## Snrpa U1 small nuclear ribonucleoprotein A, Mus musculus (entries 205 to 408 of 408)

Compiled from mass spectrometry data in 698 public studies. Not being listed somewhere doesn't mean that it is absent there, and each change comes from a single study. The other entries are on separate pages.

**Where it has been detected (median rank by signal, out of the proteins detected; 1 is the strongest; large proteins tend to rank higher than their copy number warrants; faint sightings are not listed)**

• KP-1 cells	no. 1200 of 3600 (1 study)
• Th2 cells	no. 1700 of 7200 (2 studies, 1700 to 1800)
• 3T3-L1 adipocytes	no. 1100 of 3000 (1 study)
• CT26 cells	no. 950 of 2100 (1 study)
• colon	no. 1300 of 3700 (10 studies, middle half 1200 to 1300)
• kidney abscess (Mus musculus with Staphylococcus aureus)	no. 950 of 2100 (1 study)
• podocytes	no. 1200 of 3500 (1 study)
• MIN6 cells	no. 1600 of 5600 (2 studies, 1300 to 1900)
• Pfa1 cells	no. 1400 of 4100 (1 study)
• sciatic nerve	no. 1700 of 6400 (5 studies, 1400 to 2500)
• abscess interface (Mus musculus with Staphylococcus aureus)	no. 1000 of 2200 (1 study)
• Y1 cells	no. 1300 of 3400 (1 study)
• cochlea	no. 840 of 1500 (1 study)
• MPC3 cells	no. 1100 of 2500 (1 study)
• colon crypt stem cells	no. 880 of 1600 (1 study)
• gonadal white adipocytes	no. 1900 of 7600 (1 study)
• stomach	no. 1900 of 7700 (3 studies, 1000 to 2200)
• forebrain	no. 1900 of 7600 (1 study)
• C2C12 myoblasts	no. 920 of 1700 (1 study)
• forepaw	no. 1300 of 3500 (1 study)
• superior mesenteric artery	no. 1100 of 2400 (1 study)
• jejunum	no. 1700 of 5400 (3 studies, 1100 to 2000)
• muscle-tendon junction	no. 1300 of 3400 (1 study)
• colonic mucus	no. 890 of 1500 (1 study)
• cortical astrocytes	no. 1900 of 6500 (1 study)
• hippocampus	no. 1600 of 5000 (24 studies, middle half 1200 to 2200)
• colon epithelial cells	no. 1600 of 4700 (5 studies, 700 to 2500)
• EpH4 cells	no. 990 of 1800 (1 study)
• liver endothelial cells	no. 1500 of 4100 (1 study)
• kidney tubules	no. 1800 of 6100 (2 studies, 1600 to 2100)
• granulosa cells	no. 1300 of 3200 (1 study)
• KPK cells	no. 1400 of 3700 (1 study)
• synovial fluid	no. 1100 of 2000 (1 study)
• thalamus	no. 2300 of 8800 (1 study)
• epididymal white adipose tissue	no. 1900 of 6200 (3 studies, 1700 to 3600)
• iKras PDAC cells	no. 1700 of 5100 (1 study)
• liver	no. 1700 of 5000 (78 studies, middle half 1400 to 2000)
• kidney	no. 1800 of 5200 (23 studies, middle half 1500 to 2100)
• retinal progenitor cells	no. 1700 of 4700 (1 study)
• reprogrammed hepatocytes	no. 1500 of 3800 (1 study)
• mIMCD-3 cells	no. 1800 of 5100 (2 studies, 1500 to 2100)
• liver-recruited macrophages	no. 1700 of 4600 (1 study)
• brown adipose tissue	no. 1800 of 5300 (6 studies, 1400 to 2500)
• type II pneumocytes	no. 1000 of 1600 (1 study)
• bone marrow-derived dendritic cells	no. 1400 of 2900 (2 studies, 1100 to 1600)
• brain	no. 1900 of 5700 (32 studies, middle half 1600 to 2500)
• subcutaneous white adipose tissue	no. 2000 of 6100 (3 studies, 1800 to 2300)
• peripheral nerve	no. 1400 of 2900 (1 study)
• colon absorptive progenitor cells	no. 1100 of 1600 (1 study)
• diaphragm	no. 2100 of 6100 (1 study)
• striatum	no. 2000 of 5400 (6 studies, 1200 to 2400)
• TtT/GF cells	no. 1200 of 2000 (1 study)
• frontal cortex	no. 1800 of 4200 (1 study)
• cardiomyocytes	no. 2100 of 5800 (2 studies, 1800 to 2400)
• MH22a cells	no. 2200 of 6300 (1 study)
• cerebral cortex	no. 1900 of 5000 (13 studies, middle half 1500 to 2200)
• aorta	no. 1800 of 4400 (3 studies, 1200 to 2100)
• gonadal adipose tissue	no. 2200 of 6400 (1 study)
• brainstem	no. 2000 of 5000 (2 studies, 1200 to 2800)
• renal proximal tubule cells	no. 1300 of 2000 (1 study)
• late 2-cell embryo	no. 2100 of 5200 (2 studies, 1800 to 2400)
• embryo	no. 2100 of 5400 (2 studies, 900 to 3400)
• intestinal crypts	no. 1900 of 4100 (1 study)
• bone marrow-derived dendritic cells (Mus musculus with Murine coronavirus)	no. 1500 of 2600 (1 study)
• monocytic MDSCs	no. 1300 of 1900 (1 study)
• mini-oocytes	no. 2300 of 6000 (1 study)
• prefrontal cortex	no. 2200 of 5600 (4 studies, 1400 to 3200)
• pericytes	no. 2100 of 5000 (1 study)
• mixed forebrain culture	no. 1700 of 3300 (1 study)
• pulmonary artery smooth muscle cells	no. 1400 of 2200 (1 study)
• cardiac endothelial cells	no. 1400 of 2100 (1 study)
• MII oocytes	no. 2200 of 5200 (2 studies)
• hypothalamus	no. 2400 of 6000 (5 studies, 1800 to 3000)
• skeletal muscle	no. 1900 of 3600 (9 studies, middle half 1500 to 2300)
• gastrocnemius muscle	no. 2100 of 4300 (2 studies, 1900 to 2300)
• astrocytes	no. 2600 of 6800 (2 studies, 2500 to 2800)
• cortical neurons (Mus musculus with West Nile virus)	no. 2200 of 4800 (1 study)
• GT1-7 cells	no. 2000 of 3700 (1 study)
• heart	no. 2100 of 4200 (21 studies, middle half 1700 to 2400)
• late 1-cell embryo	no. 2400 of 5200 (2 studies, 2200 to 2600)
• heart left ventricle	no. 2300 of 4600 (4 studies, 980 to 2600)
• muscle	no. 2000 of 3500 (2 studies, 1800 to 2200)
• skin fibroblasts	no. 2500 of 5400 (1 study)
• submandibular gland	no. 2200 of 3900 (1 study)
• right atrium	no. 2600 of 5500 (1 study)
• spinal cord	no. 2000 of 3400 (4 studies, 1300 to 2300)
• soleus muscle	no. 2400 of 4900 (4 studies, 1600 to 2600)
• muscle satellite cells	no. 1800 of 2700 (1 study)
• sublingual gland	no. 2200 of 3900 (1 study)
• saliva	no. 1900 of 2700 (1 study)
• cortico-hippocampal neurons	no. 2200 of 3800 (1 study)
• left ventricle	no. 2500 of 4900 (4 studies, 1500 to 2800)
• left atrium	no. 2700 of 5300 (2 studies, 2600 to 2800)
• heart infarct border zone	no. 2000 of 2900 (1 study)
• corpus callosum	no. 2700 of 5100 (2 studies, 2500 to 2900)
• right ventricle	no. 2700 of 5000 (2 studies, 2700 to 2800)
• cecum	no. 2700 of 4200 (1 study)
• cortex	no. 3100 of 5400 (2 studies, 2700 to 3500)
• mammary xenograft tumor (Homo sapiens with Mus musculus)	no. 5600 of 8100 (1 study)

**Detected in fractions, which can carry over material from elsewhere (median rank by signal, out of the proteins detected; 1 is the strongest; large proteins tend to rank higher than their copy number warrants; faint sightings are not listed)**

• embryonic stem cells, acid-extracted histones	no. 29 of 720 (2 studies, 19 to 39)
• C2C12 cells, nucleus	no. 170 of 5800 (1 study)
• liver, nucleus	no. 130 of 2800 (1 study)
• embryonic fibroblasts, chromatin gradient fraction 4	no. 130 of 1900 (1 study)
• embryonic stem cells, nuclear extract	no. 170 of 3200 (2 studies, 170 to 180)
• pachytene/diplotene/diakinesis spermatocytes, chromatin	no. 150 of 2000 (1 study)
• embryonic fibroblasts, chromatin gradient fraction 3	no. 110 of 990 (1 study)
• brain, nucleus	no. 200 of 3100 (1 study)
• bone marrow, membranes	no. 360 of 8500 (1 study)
• stem cells, chromatin	no. 260 of 4300 (1 study)
• forebrain excitatory neurons, nucleus	no. 200 of 2100 (1 study)
• pancreas, soluble fraction	no. 280 of 4000 (1 study)
• liver, pericentric heterochromatin	no. 210 of 2100 (1 study)
• bone marrow, cytoplasm	no. 390 of 7300 (1 study)
• Neuro-2a cells, insoluble fraction	no. 140 of 800 (1 study)
• brain, pericentric heterochromatin	no. 270 of 2800 (1 study)
• embryonic fibroblasts, chromatin gradient fraction 5	no. 120 of 570 (1 study)
• embryonic fibroblasts, culture medium	no. 170 of 1000 (1 study)
• embryonic fibroblasts, chromatin gradient fraction 2	no. 240 of 1900 (1 study)
• cortical cultures, culture medium (Mus musculus with Human alphaherpesvirus 1)	no. 280 of 2600 (1 study)
• cortical cultures, culture medium	no. 300 of 2500 (1 study)
• kidney, nuclear extract	no. 500 of 7200 (1 study)
• early differentiated embryonic stem cells, chromatin	no. 400 of 4200 (1 study)
• embryonic stem cells, nucleus	no. 400 of 4200 (3 studies, 190 to 600)
• small intestinal epithelial cells, membranes	no. 580 of 6400 (1 study)
• liver, nuclear extract	no. 630 of 6500 (1 study)
• J774 macrophages, light membranes	no. 450 of 3100 (1 study)
• Engelbreth-Holm-Swarm sarcoma, extracellular matrix	no. 330 of 1600 (1 study)
• embryonic stem cells, chromatin	no. 500 of 3400 (6 studies, 400 to 720)
• epiblast stem cells, chromatin	no. 610 of 4000 (1 study)
• hepatic stellate cells, membranes	no. 670 of 3900 (1 study)
• lung, nuclear extract	no. 970 of 7400 (1 study)
• C2C12 cells, cytoplasm	no. 940 of 6900 (1 study)
• liver, extracellular matrix	no. 640 of 2800 (1 study)
• mesothelial cells, membranes	no. 950 of 6000 (1 study)
• embryonic stem cells, cytosol	no. 710 of 3300 (1 study)
• retina, membranes	no. 810 of 4200 (1 study)
• small intestinal epithelial cells, cytosol	no. 940 of 4900 (1 study)
• pluripotent stem cells, chromatin	no. 1000 of 5600 (1 study)
• brain microvessels, microvascular fragments	no. 1400 of 9100 (1 study)
• hepatic stellate cells, cytosol	no. 860 of 3100 (1 study)
• T-cell blasts, exosomes	no. 880 of 3100 (1 study)
• gonadal white adipocytes, culture medium	no. 1500 of 6900 (1 study)
• cerebral cortex, cytosol	no. 2000 of 8200 (1 study)
• hippocampus, cytosol	no. 2100 of 7800 (1 study)

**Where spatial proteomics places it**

• nucleus, non-chromatin	E14TG2a cells
• nucleus	liver

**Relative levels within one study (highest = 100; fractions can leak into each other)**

• spleen 100, thymus 96, lung 19
• blastocyst 100, morula 49, 8-cell embryo 40, 4-cell embryo 30, down to late 1-cell embryo 21
• microglia 100, cultured microglia 22, BV-2 cells 9
• cerebellum 100, hippocampus 51, cerebral cortex 44
• bone marrow 100, spleen 85, small intestine 82, large intestine 81, down to heart 38
• dorsal root ganglion 100, paw skin 80, dorsal spinal cord 71, sciatic nerve 48
• fractions of neural stem cells: nucleus 100, cytosol 31, whole 31
• retina 100, rod photoreceptors 43, cone photoreceptors 42
• fractions of 4T1 cells: 2800 g pellet 100, large extracellular vesicles 95, small extracellular vesicles 38, blebbisomes 26

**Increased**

• trametinib plus nintedanib (3 days) vs untreated [secreted proteins in concentrated culture supernatant of mouse 9091 pancreatic cancer cells]: 1.6x (n=3)
• trametinib plus nintedanib (7 days) vs untreated [secreted proteins in concentrated culture supernatant of mouse 9091 pancreatic cancer cells]: 2x (n=3)
• activated vs naive [primary B cells from mouse lymph nodes]: 1.7x (n=3)
• blastocyst vs full-grown oocyte [blastocysts from C57BL/6J female x PWK/PhJ male mice, cultured in vitro from 8-cell embryos vs full-grown oocytes of C57BL/6J female mice]: 35x (n=2)
• 4 weeks high-fat diet then 4 weeks chow vs 8 weeks regular chow [epididymal visceral white adipose tissue of mice]: 3.3x (n=5)
• Rbm20 R636Q knock-in vs wild type [NP-40 soluble fraction of left ventricles of 14-17 week old mice]: 1.4x (n=6)
• unilateral ureteral obstruction vs sham operation [kidney of adult mice]: 2.1x (n=5)
• Pkd1nl/nl vs wild type [extracted fraction of kidneys from mice]: 2.9x (n=4)
• IgE and IL-4 vs untreated [cultured primary mouse mast cells]: 1.5x (n=4)
• cycloheximide vs control [mouse NIH/3T3 fibroblasts]: 1.8x (n=4)
• spared nerve injury vs sham surgery, 14 days after [sciatic nerve of 4-week-old male mice]: 1.6x (n=6)

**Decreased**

• low-quality vs standard-quality feeder layer, medium at 16 h [conditioned medium of lethally irradiated mouse 3T3-J2 fibroblast feeder cells]: 3.4x (n=3)
• Myc knockout vs control [splenic follicular B cells from mice, sorted and activated in culture with anti-IgM and IL-4 for 24 h]: 2.3x (n=3)
• 4 weeks vs 1 week of age [brain of C57BL/6J mice]: 1.5x (n=9)
• CMTR1 conditional knockout (Emx1-Cre) vs wild type [hippocampus of 10-week-old male mice]: 1.4x (n=4)
• 4 weeks vs 1 week of age [kidney of C57BL/6J mice]: 1.9x (n=10)
• postnatal day 1 vs embryonic day 15.5, wild type [whole lenses of postnatal day 1 C57BL/6J mice vs whole lenses of embryonic day 15.5 C57BL/6J mice]: 1.3x (n=3)
• postnatal day 30 vs postnatal day 1, wild type [whole lenses of postnatal day 30 C57BL/6J mice vs whole lenses of postnatal day 1 C57BL/6J mice]: 1.5x (n=3)
• day 21 vs day 7 of osteogenic differentiation [matrix vesicles isolated from extracellular matrix of MC3T3-E1 mouse osteoblast cultures]: 2.2x (n=3)
• E15.5 vs E14 [neocortex lysate of CD-1 mice]: 1.9x (n=3)
• postnatal day 5 vs day 2 [oocytes isolated from mouse ovaries]: 1.8x (n=6)
• postnatal day 15 vs day 10 [oocytes isolated from mouse ovaries]: 2.8x (n=6)
• 5% protein vs 20% protein diet, both high-carbohydrate, wild type [white adipose tissue of mice]: 2.2x (n=4)

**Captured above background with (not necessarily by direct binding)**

• SMNDC1 pull-down vs control pull-down [alpha-TC1.6 mouse pancreatic alpha cells]: quantified only in SMNDC1 IP (n=2)
• SMNDC1 pull-down vs control pull-down [beta-TC3 mouse pancreatic beta cells]: quantified only in SMNDC1 IP (n=2)
• NET RNA probe pull-down vs FLUC RNA probe pull-down [lysates of differentiated mouse CAD cells]: 3.3x (n=4)
• FUS pull-down vs control pull-down [affinity pull-downs from cultured mouse cells]: 85x (n=4)
• EdU pulse vs DMSO control, harvested immediately [streptavidin pull-downs of EdU-labelled DNA-bound proteins from murine polyomavirus-infected C57 mouse embryonic fibroblasts]: 2.5x (n=5)
• anti-RNAPII pull-down vs IgG control, auxin-treated cells (8 h) [immunoprecipitates from mouse DPY30-mAID embryonic stem cells]: 2.2x (n=3)
• NET RNA probe pull-down vs FLUC RNA probe pull-down [lysates of differentiated mouse Neuro-2a cells]: 3.9x (n=4)
• TRAK RNA probe pull-down vs FLUC RNA probe pull-down [lysates of differentiated mouse Neuro-2a cells]: 5.3x (n=4)
• wild-type SFPQ pull-down vs empty vector [co-immunoprecipitations from mouse N2A cells expressing HA-tagged human SFPQ variants or empty vector]: 3.1x (n=4)
• altSFPQ pull-down vs empty vector [co-immunoprecipitations from mouse N2A cells expressing HA-tagged human SFPQ variants or empty vector]: 2.8x (n=4)
• NLS-truncated SFPQ pull-down vs empty vector [co-immunoprecipitations from mouse N2A cells expressing HA-tagged human SFPQ variants or empty vector]: 2.4x (n=4)
• 5' cap0 dsRNA vs 5' hydroxyl dsRNA [nucleic acid affinity pull-downs from lysates of mouse RAW 264.7 macrophages]: 20x (n=4)
• B2 SINE 5' fragment RNA pull-down vs biotin-only pull-down [sciatic nerve axoplasm of mice, pulled down with biotinylated RNA]: 3.8x (n=3)
• B2 SINE 3' fragment RNA pull-down vs biotin-only pull-down [sciatic nerve axoplasm of mice, pulled down with biotinylated RNA]: 3.3x (n=3)

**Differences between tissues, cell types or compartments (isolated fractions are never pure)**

• brain capillary fraction vs whole brain lysate [Mus musculus]: 2x higher (n=4)
• isolated brain endothelial cells vs full brain tissue [Mus musculus]: 4.9x higher (n=4)
• dentate gyrus granule cells vs CA pyramidal cells [Mus musculus]: 1.9x higher (n=2)
• nuclear extract vs cytosolic fraction [fractions of E14 mouse embryonic stem cells]: 3.9x higher (n=2)
• liver vs brain [Mus musculus]: 1.8x higher (n=2)
• lung vs liver, ZT7 [Mus musculus nuclear extract]: 1.8x lower (n=3)
• nucleus vs whole cell input [mouse neural stem cells]: 3.3x higher (n=4)
• nucleus vs cytosol [mouse neural stem cells]: 3.2x higher (n=4)
• outer nuclear layer vs photoreceptor segments, in control mice [Mus musculus]: 7.9x higher (n=6)
• TIS vs parental cell lysate [Mus musculus T-cell blasts]: 11x lower (n=3)
• TIS vs parental cell lysate [Mus musculus T-cell blasts]: 5x lower (n=3)
• exosomes vs parental cell lysate [Mus musculus T-cell blasts]: 4.3x lower (n=3)